== SCOC Short coiled-coil protein, Sus scrofa [A0A5G2QJR4] ==

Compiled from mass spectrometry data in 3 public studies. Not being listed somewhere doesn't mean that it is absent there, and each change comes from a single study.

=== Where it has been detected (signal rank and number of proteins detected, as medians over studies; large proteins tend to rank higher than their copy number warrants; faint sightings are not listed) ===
  longissimus dorsi muscle [rank 2200 of 5100 (1 study)]
  cerebral cortex [rank 3000 of 4600 (1 study)]
  pancreas [rank 4700 of 6900 (1 study)]